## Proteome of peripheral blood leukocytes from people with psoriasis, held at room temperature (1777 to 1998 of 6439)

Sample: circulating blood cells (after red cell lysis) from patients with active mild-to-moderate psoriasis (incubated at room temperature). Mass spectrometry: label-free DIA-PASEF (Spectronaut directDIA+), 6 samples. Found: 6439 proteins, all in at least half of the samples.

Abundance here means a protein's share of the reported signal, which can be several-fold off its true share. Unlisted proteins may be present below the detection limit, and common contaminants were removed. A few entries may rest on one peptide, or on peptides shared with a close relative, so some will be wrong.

symbol,amount (ppm)
LNPEP,46
VTA1,46
ADPRS,46
SAMM50,46
SEPTIN2,46
SF1,46
FNTA,46
TST,46
VPS13C,45
SCAMP2,45
PAFAH1B2,45
ADGRG3,45
ST3GAL3,45
PPIP5K2,45
RPLP1,45
BICD2,45
VCAN,45
CLEC5A,45
RBBP9,45
TSC22D4,45
FASN,45
ITPRIP,45
NCOA7,45
LST1,45
SLMAP,45
ACYP1,45
NDUFS7,45
ATP2B4,45
SLPI,45
MSRB1,45
TIMM13,45
CTBP1,45
SNX2,45
GMPS,44
LYPLAL1,44
UPP1,44
ESYT2,44
PARP4,44
DTYMK,44
SUCLA2,44
CD58,44
CCDC93,44
SHMT2,44
CSTF3,44
CELF2,44
HMGCL,44
SRM,44
PPP1R2,44
FTH1,44
NCBP1,44
STXBP3,44
LONP1,44
PIK3AP1,44
NUP98,44
WDR5,44
GSTM1,44
COMT,43
FKBP8,43
RFLNB,43
DENND1C,43
RPL38,43
CUL4B,43
GGA1,43
C11orf54,43
SON,43
PNKP,43
PTTG1IP,43
PPP2R5D,43
SEC61A1,43
NUCB2,43
TAGLN3,43
SEC16A,43
XPOT,43
ANKRD13A,43
EIF5B,43
POLR1C,43
AGPAT2,43
MEFV,43
CYB5R1,43
CLIC4,43
TRIM25,43
NDUFS1,43
ATP1B3,43
NDUFB4,43
RPL31,43
PPP1R18,43
GM2A,43
TUBB4A,43
PPP6R2,43
VPS45,43
HNRNPDL,43
SNRNP40,42
TANGO2,42
CLIP1,42
DIAPH2,42
LCLAT1,42
TARDBP,42
LCMT1,42
PMVK,42
GNG5,42
PFDN6,42
PIN4,42
DRG1,42
IRAG2,42
CIAPIN1,42
PPCS,42
PRRC2C,42
DENR,42
TMEM65,42
MFSD10,42
LRRK2,42
TPD52,42
ACAA1,42
PPP5C,42
KIF2A,42
SULT1B1,42
FYN,42
DERA,42
GTPBP1,42
TSG101,42
GMDS,42
CSTF2,42
TIMP1,42
FHIP2A,41
TMEM63A,41
ADRM1,41
ADD2,41
RALGAPA2,41
HIKESHI,41
NAGA,41
UBLCP1,41
SH3GLB2,41
PCYT2,41
SF3B5,41
EEF1E1,41
ATP11B,41
OTULINL,41
TGFB1,41
SVIL,41
TARS2,41
RPL28,41
NHP2,41
PRKAR2A,41
GPSM3,41
BCLAF1,41
MYO9B,41
RABGGTA,41
ACAD9,41
DDAH2,41
ADPGK,41
PSMD8,41
PLXNC1,40
NDUFB8,40
RAB3GAP1,40
FKBP15,40
GGT1,40
UBA2,40
DBR1,40
NCALD,40
EHD3,40
GAA,40
AGO2,40
GPR89A/GPR89B,40
TP53RK,40
GPAT3,40
COPS3,40
NDUFA13,40
IVD,40
CRYZ,40
EIF3G,40
PPIL1,40
GRK3,40
ASRGL1,40
NUMB,40
CD3D,40
MARCKSL1,40
UCHL5,40
NT5C3A,40
SKIC3,40
SNTB1,40
ACO1,40
PREP,40
CFAP298-TCP10L,39
LIPA,39
OSBPL8,39
FAF1,39
STAG2,39
SNX12,39
ELMO2,39
XRN2,39
CHCHD2,39
IGKV3D-11/IGKV3-11,39
ELMOD2,39
SCPEP1,39
SMAD2,39
AIMP2,39
DYNC1LI1,39
AP3B1,39
UVRAG,39
DOK2,39
EML3,39
RWDD1,39
COPG2,39
TOP1,39
RIGI,39
EDC4,39
PBDC1,39
SPG21,39
ARHGAP27,39
PIP4K2B,39
TM9SF2,39
GLA,38
CPD,38
TOLLIP,38
NDUFA5,38
AP3M1,38
TBL1XR1,38
PHKB,38
RAB9A,38
PFKFB2,38
EIF2B1,38
EIF4G1,38